Proteome of cultured endothelial colony-forming cells from a dog with von Willebrand disease type 3 [1-211 of 7194]

Endothelial colony-forming cells were grown out from peripheral venous blood of a dog homozygous for a single-base deletion in the von Willebrand factor gene. The deletion shifts the reading frame, so these cells cannot make functional von Willebrand factor, the large multimeric clotting protein that endothelial cells normally store in Weibel-Palade bodies. The cells were expanded on collagen in endothelial growth medium with fetal calf serum and were not electroporated with the CRISPR-Cas9 editing complex. Peptides matching bovine serum proteins were excluded so that only canine proteins remain.

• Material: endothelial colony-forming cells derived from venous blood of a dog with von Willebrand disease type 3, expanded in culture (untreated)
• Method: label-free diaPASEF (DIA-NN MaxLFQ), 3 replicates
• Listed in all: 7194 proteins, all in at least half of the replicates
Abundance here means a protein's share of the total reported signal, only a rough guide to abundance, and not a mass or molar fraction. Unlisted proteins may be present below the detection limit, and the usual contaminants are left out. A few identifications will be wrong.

| Gene | Accession | Protein | Amount (ppm) |
| --- | --- | --- | --- |
| LOC119867697 | A0A8C0TQ44 | Histone H4 | 8600 |
| VIM | A0A8I3NNR9 | Vimentin | 8300 |
| PPIA | A0A8C0MES4 | Peptidyl-prolyl cis-trans isomerase | 7100 |
| ACTG1 | A0A8C0Q301 | Actin gamma 1 | 7000 |
| A0A8I3NEW3 | A0A8I3NEW3 | Histone H2A | 5800 |
| A0A8I3P6L0 | A0A8I3P6L0 | Glyceraldehyde-3-phosphate dehydrogenase | 5700 |
| TUBB6 | A0A8C0M5E1 | Tubulin beta chain | 5600 |
| A0A8C0NZE8 | A0A8C0NZE8 | H15 domain-containing protein | 4800 |
| PFN1 | A0A8C0PGH0 | Profilin | 4700 |
| H2AC21 | A0A8C0QI60 | Histone H2A | 4300 |
| ANXA1 | A0A8C0PB64 | Annexin | 4200 |
| LOC610636 | A0A8C0RHN7 | Tubulin alpha chain | 4200 |
| ANXA2 | A0A8I3P7T5 | Annexin | 3900 |
| LOC102152706 | A0A8C0S7Q9 | Thymosin beta | 3700 |
| LDHA | A0A8C0PCN9 | L-lactate dehydrogenase | 3600 |
| LMNA | A0A8C0TCD0 | Prelamin-A/C | 3500 |
| TXN | A0A8C0YUY8 | Thioredoxin | 3400 |
| TAGLN2 | A0A8I3SCV9 | Transgelin | 3400 |
| YWHAH | A0A8C0PKM7 | Tyrosine 3-monooxygenase/tryptophan 5-monooxygenase activation protein eta | 3200 |
| ENO1 | A0A8C0SG12 | phosphopyruvate hydratase | 3200 |
| LGALS1 | A0A5F4BNM9 | Galectin | 3200 |
| RPS27A | A0A8C0T835 | Ubiquitin-ribosomal protein eS31 fusion protein | 3100 |
| AARS1 | A0A8C0SMA2 | Alanine--tRNA ligase | 3000 |
| S100A10 | A0A8C0MWD1 | Protein S100-A10 | 2900 |
| SSR4 | A0A8C0NNM2 | Translocon-associated protein subunit delta | 2900 |
| GAPDH | A0A8I3Q5N9 | Glyceraldehyde-3-phosphate dehydrogenase | 2900 |
| H2AC1 | A0A5F4CIE3 | Histone H2A | 2900 |
| A0A8C0TVM6 | A0A8C0TVM6 | Histone H2B | 2800 |
| A0A8C0S2C7 | A0A8C0S2C7 | Integrin alpha-V | 2800 |
| H2BC15 | A0A8C0P6N2 | Histone H2B | 2700 |
| LOC477441 | A0A8I3Q407 | Glyceraldehyde-3-phosphate dehydrogenase | 2700 |
| A0A8C0MQ75 | A0A8C0MQ75 | Tr-type G domain-containing protein | 2700 |
| HSPA5 | A0A8C0MIT4 | Endoplasmic reticulum chaperone BIP | 2700 |
| TRAP1 | A0A8C0M2U1 | Heat shock protein 75 kDa, mitochondrial | 2600 |
| AHNAK | A0A8I3NCQ4 | AHNAK nucleoprotein | 2600 |
| A0A8C0TEC3 | A0A8C0TEC3 | glyceraldehyde-3-phosphate dehydrogenase (phosphorylating) | 2500 |
| TUBB | A0A8C0SSP9 | Tubulin beta chain | 2500 |
| CALM1 | A0A8C0MFL2 | Calmodulin 3 | 2500 |
| O62755 | O62755 | Pyruvate kinase M | 2400 |
| G3BP1 | A0A8C0M6G6 | Ras GTPase-activating protein-binding protein 1 | 2400 |
| TMSB10 | A0A8C0QDA9 | Thymosin beta | 2400 |
| LOC102151775 | A0A8I3ME71 | Glyceraldehyde-3-phosphate dehydrogenase | 2400 |
| LOC119873859 | A0A8C0LZQ6 | Heat shock cognate 71 kDa protein | 2300 |
| TUBA1C | A0A8C0NVV2 | Tubulin alpha chain | 2300 |
| A0A8C0PB66 | A0A8C0PB66 | Uncharacterized protein | 2300 |
| A0A8I3S0I8 | A0A8I3S0I8 | Tr-type G domain-containing protein | 2300 |
| HSP90AB1 | A0A8I3N9V3 | Heat shock protein 90 alpha family class B member 1 | 2200 |
| CFL1 | A0A8C0NGL0 | Cofilin 1 | 2200 |
| HNRNPA2B1 | A0A8C0QGK5 | Heterogeneous nuclear ribonucleoproteins A2/B1 | 2200 |
| TPM3 | A0A8C0PUG1 | Tropomyosin alpha-4 chain | 2200 |
| NQO1 | A0A8I3NAN7 | NAD(P)H dehydrogenase [quinone] 1 | 2200 |
| HSPA2 | A0A8C0QLN2 | Heat shock-related 70 kDa protein 2 | 2100 |
| HNRNPK | A0A8C0MBT2 | Heterogeneous nuclear ribonucleoprotein K | 2100 |
| COPS4 | A0A8C0Z5P5 | COP9 signalosome complex subunit 4 | 2100 |
| PARP6 | A0A8C0RM19 | Multifunctional fusion protein | 2100 |
| TM2D3 | A0A8C0LYR6 | TM2 domain-containing protein 3 | 2000 |
| CFL2 | A0A8C0SPD2 | Cofilin 2 | 2000 |
| ARHGDIA | A0A8C0NLL3 | Rho GDP-dissociation inhibitor 1 | 2000 |
| NUP155 | A0A8C0M5H0 | Nuclear pore complex protein Nup155 | 2000 |
| LOC102154266 | A0A8C0PSN7 | ADF-H domain-containing protein | 2000 |
| YWHAZ | A0A8I3Q1P7 | Tyrosine 3-monooxygenase/tryptophan 5-monooxygenase activation protein zeta | 2000 |
| CAVIN1 | A0A8C0QHE0 | Caveolae associated protein 1 | 1900 |
| A0A8C0MHE6 | A0A8C0MHE6 | Glyceraldehyde-3-phosphate dehydrogenase | 1900 |
| HNRNPA1 | A0A8C0PM43 | Heteroous nuclear ribonucleoprotein A1 | 1800 |
| MSN | A0A8C0NFX2 | Moesin | 1800 |
| PDIA3 | A0A8C0NPX9 | Protein disulfide-isomerase | 1800 |
| TPI1 | A0A8C0RQN7 | Triosephosphate isomerase | 1800 |
| LOC119870527 | A0A8C0M4F4 | Chloride intracellular channel protein | 1800 |
| P4HB | A0A8C0PPD7 | Protein disulfide-isomerase | 1800 |
| MIF | A0A8C0Z2C9 | Macrophage migration inhibitory factor | 1800 |
| LOC478702 | A0A8P0NBH7 | Tubulin beta chain | 1700 |
| ALDOA | A0A8P0NLY2 | Fructose-bisphosphate aldolase | 1700 |
| PRDX1 | A0A8C0SYI9 | Peroxiredoxin-1 | 1700 |
| HSP90B1 | A0A8C0MMV9 | Endoplasmin | 1700 |
| PGK1 | A0A8C0SZN8 | Phosphoglycerate kinase | 1700 |
| ATP5F1B | A0A8C0N0W7 | ATP synthase subunit beta | 1700 |
| PSAP | A0A8I3MQM8 | Prosaposin | 1700 |
| ATP5F1A | A0A1B1X469 | ATP synthase subunit alpha | 1600 |
| DOCK1 | A0A8C0PKZ4 | Dedicator of cytokinesis 1 | 1600 |
| PFKP | A0A8I3MLI6 | 6-phosphofructokinase | 1600 |
| A0A8C0S3Y3 | A0A8C0S3Y3 | Elongation factor 1-alpha 1 | 1600 |
| ANXA5 | A0A0F7RNT6 | Annexin | 1600 |
| STPG4 | A0A8C0MRJ2 | EF-hand calcium-binding domain-containing protein 11 | 1600 |
| PLEC | A0A8C0PF47 | Plectin | 1600 |
| PNP | A0A8C0S933 | Purine nucleoside phosphorylase | 1500 |
| ASAH1 | A0A8C0NVC1 | Acid ceramidase | 1500 |
| DPP4 | A0A8C0NCU9 | Dipeptidyl peptidase 4 | 1500 |
| MYL6 | A0A8C0Q5H2 | Myosin light polypeptide 6 | 1500 |
| ENO3 | A0A8C0PRY5 | Beta-enolase | 1500 |
| LOC608573 | A0A8C0PTA0 | 14-3-3 protein epsilon | 1500 |
| RPS4X | A0A8C0SBE5 | 40S ribosomal protein S4 | 1500 |
| THNSL1 | A0A8C0PXM0 | Threonine synthase like 1 | 1500 |
| SIRT2 | A0A8C0NEA7 | NAD-dependent protein deacetylase sirtuin-2 | 1400 |
| S100A6 | A0A8I3MKE4 | Protein S100 | 1400 |
| PDIA6 | A0A8C0MEJ6 | Protein disulfide-isomerase A6 | 1400 |
| PPIB | A0A8C0NPS7 | Peptidyl-prolyl cis-trans isomerase | 1400 |
| A0A8I3PTV2 | A0A8I3PTV2 | Large ribosomal subunit protein uL23 | 1400 |
| PKM | A0A8C0YZD9 | Pyruvate kinase | 1400 |
| PRDX2 | A0A8C0NTH2 | Peroxiredoxin-2 | 1400 |
| TUBB4A | A0A8C0NY69 | Tubulin beta chain | 1400 |
| CHD2 | A0A8C0MA63 | Chromodomain helicase DNA binding protein 2 | 1400 |
| PRDX6 | A0A8C0SEH4 | Peroxiredoxin-6 | 1400 |
| TKT | A0A8C0RU77 | Transketolase | 1400 |
| MYH9 | A0A8C0MNE2 | Myosin-9 | 1400 |
| VDAC2 | A0A8C0P0B2 | Non-selective voltage-gated ion channel VDAC2 | 1400 |
| LOC607207 | A0A8C0Q8R9 | Myosin light chain 12A | 1400 |
| LOC119877044 | A0A8C0PLW8 | 60S ribosomal protein L7a | 1300 |
| EEF2 | A0A8C0MEW3 | Elongation factor 2 | 1300 |
| HSP90AA1 | A0A8C0S0X3 | Heat shock protein 90 alpha family class A member 1 | 1300 |
| ARF4 | A0A8C0PK84 | ADP-ribosylation factor | 1300 |
| HNRNPH1 | A0A8C0MIY8 | Heteroous nuclear ribonucleoprotein H1 | 1300 |
| HNRNPD | A0A8C0NEC1 | Heterogeneous nuclear ribonucleoprotein D0 | 1300 |
| HNRNPM | A0A8C0TID4 | Heterogeneous nuclear ribonucleoprotein M | 1300 |
| RPL23 | A0A8C0Q8J2 | Large ribosomal subunit protein uL14 | 1300 |
| RPLP2 | A0A8C0T941 | Large ribosomal subunit protein P2 | 1300 |
| CTSD | A0A8I3N9F5 | Cathepsin D | 1300 |
| RAB10 | A0A8C0QBE7 | small monomeric GTPase | 1300 |
| RPS18 | A0A8I3PLA9 | Small ribosomal subunit protein uS13 | 1300 |
| PITRM1 | A0A8C0PR27 | Presequence protease, mitochondrial | 1300 |
| HMGB1 | A0A8C0PIN2 | High mobility group protein B1 | 1300 |
| FLNB | A0A8C0PEU4 | Filamin B | 1200 |
| CRIP2 | A0A8I3PJD0 | Cysteine-rich protein 2 | 1200 |
| LOC106559170 | A0A8C0N0T1 | Small ribosomal subunit protein uS2 | 1200 |
| SLC25A6 | A0A8C0N1A7 | ADP/ATP translocase | 1200 |
| RPLP1 | A0A8C0SAY9 | Large ribosomal subunit protein P1 | 1200 |
| HSPB1 | A0A8C0MMM4 | Heat shock protein beta-1 | 1200 |
| RPS8 | A0A8I3PTU6 | 40S ribosomal protein S8 | 1200 |
| ACTN4 | A0A8C0SAI3 | Actinin alpha 4 | 1200 |
| PGAM1 | A0A8C0RRN5 | Phosphoglycerate mutase | 1200 |
| CALR | A0A8C0P5H0 | Calreticulin | 1200 |
| TSNAX | A0A8C0Q058 | Translin-associated protein X | 1200 |
| PTMA | A0A8C0NUP7 | Prothymosin alpha | 1200 |
| A0A8C0SJP5 | A0A8C0SJP5 | Tubulin/FtsZ 2-layer sandwich domain-containing protein | 1200 |
| VAT1 | A0A8C0LX65 | Synaptic vesicle membrane protein VAT-1 homolog | 1200 |
| VDAC1 | A0A8C0RGS2 | Non-selective voltage-gated ion channel VDAC1 | 1200 |
| TPM4 | A0A8C0RR32 | Tropomyosin alpha-4 chain | 1200 |
| NCL | A0A8C0NNU3 | Nucleolin | 1200 |
| PLA2G4A | A0A8C0LRN9 | Phospholipase A2 | 1200 |
| LOC609365 | A0A8C0SU15 | Sushi domain-containing protein | 1200 |
| NUMA1 | A0A8I3N6X9 | Nuclear mitotic apparatus protein 1 | 1100 |
| PCBP2 | A0A8I3S151 | Poly(rC) binding protein 2 | 1100 |
| PROCR | A0A8I3P760 | Protein C receptor | 1100 |
| MYL9 | A0A8C0PGR6 | Myosin light chain 9 | 1100 |
| ARPC5 | A0A8C0LYM6 | Actin-related protein 2/3 complex subunit 5 | 1100 |
| COQ10B | A0A8C0TCW0 | 10 kDa heat shock protein, mitochondrial | 1100 |
| EIF4A1 | A0A8C0NHT7 | RNA helicase | 1100 |
| TUBB4B | A0A8C0MG20 | Tubulin beta chain | 1100 |
| LAMP2 | A0A8C0SR91 | Lysosome-associated membrane glycoprotein 2 | 1100 |
| ITGB1 | A0A8C0Q2F0 | Integrin beta | 1100 |
| TUBA8 | A0A8I3QB72 | Tubulin alpha chain | 1100 |
| TALDO1 | A0A8C0SF39 | Transaldolase | 1100 |
| ATP6V1B2 | A0A8C0PWY1 | Vacuolar proton pump subunit B | 1100 |
| RPS9 | A0A8C0M2M9 | Small ribosomal subunit protein uS4 | 1000 |
| H2BC25 | A0A8C0Z6M7 | Histone H2B | 1000 |
| CAP1 | A0A8C0YXX5 | Adenylyl cyclase-associated protein | 1000 |
| YES1 | A0A8C0PX67 | Tyrosine-protein kinase | 1000 |
| PCBP1 | A0A8C0P1E8 | Poly(rC) binding protein 1 | 1000 |
| PABPC1L | A0A8C0NHC0 | Tyrosine 3-monooxygenase/tryptophan 5-monooxygenase activation protein beta | 1000 |
| TGM2 | A0A8I3PZ15 | Protein-glutamine gamma-glutamyltransferase 2 | 1000 |
| LPCAT3 | A0A8C0P0P7 | Lysophospholipid acyltransferase 5 | 1000 |
| SERPINH1 | C7C419 | Serpin H1 | 1000 |
| DPYSL2 | A0A8C0Z1X3 | Dihydropyrimidinase-related protein 2 | 1000 |
| CTSB | A0A8C0NN14 | Cathepsin B | 1000 |
| RPL13 | A0A8C0N2F6 | 60S ribosomal protein L13 | 990 |
| HNRNPU | A0A8C0NQW3 | Heterogeneous nuclear ribonucleoprotein U | 990 |
| H1-5 | A0A8C0P557 | H1.5 linker histone, cluster member | 990 |
| RPS16 | A0A8C0LWX1 | Small ribosomal subunit protein uS9 | 990 |
| RPS15A | A0A8C0NMC7 | Small ribosomal subunit protein uS8 | 990 |
| LOC119877302 | A0A8C0NXG4 | Syndecan binding protein | 980 |
| HNRNPA3 | A0A8C0P5A0 | Heterogeneous nuclear ribonucleoprotein A3 | 980 |
| ABRACL | A0A8C0RA32 | Costars family protein ABRACL | 980 |
| LOC100687833 | A0A8C0MG43 | Large ribosomal subunit protein uL30 | 980 |
| LOC106557880 | A0A8I3S923 | Large ribosomal subunit protein eL31 | 970 |
| RPS28 | A0A8C0Z431 | Small ribosomal subunit protein eS28 | 970 |
| RAN | A0A8C0NWF6 | GTP-binding nuclear protein Ran | 970 |
| NPM1 | A0A8C0LXI2 | Nucleophosmin | 970 |
| GSN | A0A8C0N8D3 | Gelsolin | 970 |
| PIR | A0A8C0YXE9 | Pirin | 970 |
| CAV1 | A0A8C0MMY6 | Caveolin | 960 |
| RPL19 | A0A8C0MTF3 | Ribosomal protein L19 | 960 |
| LARS1 | A0A8C0QHF9 | Leucine--tRNA ligase, cytoplasmic | 960 |
| VCP | A0A8C0NHS9 | Transitional endoplasmic reticulum ATPase | 960 |
| A0A8C0MUU0 | A0A8C0MUU0 | STEAP2 metalloreductase | 950 |
| RPS13 | A0A8C0TDT4 | Small ribosomal subunit protein uS15 | 950 |
| A0A8C0T3D2 | A0A8C0T3D2 | GDP-mannose 4,6 dehydratase | 950 |
| PTGR1 | A0A8C0MR59 | Prostaglandin reductase 1 | 940 |
| DOCK6 | A0A8C0YZM4 | Dedicator of cytokinesis 6 | 940 |
| EEF1B2 | A0A8C0RFS6 | Elongation factor 1-beta | 940 |
| SOD1 | A0A8I3S396 | Superoxide dismutase | 940 |
| CD9 | A0A8P0SJI6 | Tetraspanin | 940 |
| LARP1 | A0A8I3MY08 | La ribonucleoprotein 1, translational regulator | 930 |
| LOC119877541 | A0A8P0STQ1 | Large ribosomal subunit protein uL4 | 930 |
| MDH1 | A0A8C0Q1T7 | Malate dehydrogenase | 930 |
| LOC119870304 | A0A8C0NKW5 | Large ribosomal subunit protein uL15 | 930 |
| RPL9 | A0A8C0MIW9 | Large ribosomal subunit protein uL6 | 920 |
| EIF5A | A0A8C0RIV2 | Eukaryotic translation initiation factor 5A | 920 |
| FLNA | A0A8C0TBZ3 | Filamin A | 920 |
| ZYX | A0A8C0Q872 | Zyxin | 920 |
| PLS3 | A0A8C0NLT0 | Plastin-3 | 910 |
| ACE | A0A8C0RHV4 | Angiotensin-converting enzyme | 910 |
| ARF1 | A0A8C0NGR1 | ARF GTPase 1 | 910 |
| TAF15 | A0A8C0PBR5 | TATA-box binding protein associated factor 15 | 910 |
| LOC608703 | A0A8C0T7C9 | Ribosomal protein L26 | 910 |
| DPYSL3 | A0A8C0QGX6 | Dihydropyrimidinase like 3 | 900 |
| GPI | A0A8C0M159 | Glucose-6-phosphate isomerase | 890 |
| DBI | A0A8C0NW31 | Acyl-CoA-binding protein | 890 |
| ACLY | A0A8C0NV54 | ATP-citrate synthase | 870 |
| EIF4G1 | A0A8C0N0J3 | Eukaryotic translation initiation factor 4 gamma 1 | 870 |
| RPS27 | A0A8C0P2Q4 | 40S ribosomal protein S27 | 870 |
| RPS6 | A0A8C0Z2B3 | 40S ribosomal protein S6 | 870 |
| RPLP0 | A0A8C0T9H8 | 60S acidic ribosomal protein P0 | 860 |

The most abundant proteins are what a proliferating cultured cell is expected to contain: histones, vimentin, actin, tubulins, profilin and thymosins, together with glycolytic enzymes such as GAPDH, LDHA and ENO1. Annexins A1 and A2, with their partner S100A10, and galectin-1 rank high, as they often do in endothelial cells. Extracellular matrix proteins such as fibronectin and type I collagen sit much lower. The three replicates are repeat cultures of cells from the one dog, not cells from three animals.